ptc2 Protein phosphatase 2C homolog 2, Schizosaccharomyces pombe

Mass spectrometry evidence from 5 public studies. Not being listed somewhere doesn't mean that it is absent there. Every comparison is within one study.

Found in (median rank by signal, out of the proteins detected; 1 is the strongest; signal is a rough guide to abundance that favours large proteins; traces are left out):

cultured cells: no. 1400 of 2400 (3 studies, 1300 to 1500)

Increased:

phosphate starvation for 12 h vs phosphate-replete medium [culture medium of Schizosaccharomyces pombe cells grown in defined synthetic medium for 12 h]: 2.9× (n=3)

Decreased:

thiamine (4 h, slp1 repression) vs 0 h [fission yeast p41-nmt1:slp1 cells grown in EMM]: 1.6× (n=4)
phosphate-free medium for 4 h vs before starvation [Schizosaccharomyces pombe whole-cell lysates]: 1.4×
phosphate-free medium for 8 h vs before starvation [Schizosaccharomyces pombe whole-cell lysates]: 1.6×
phosphate-free medium for 12 h vs before starvation [Schizosaccharomyces pombe whole-cell lysates]: 1.8×
phosphate-free medium for 24 h vs before starvation [Schizosaccharomyces pombe whole-cell lysates]: 2.2×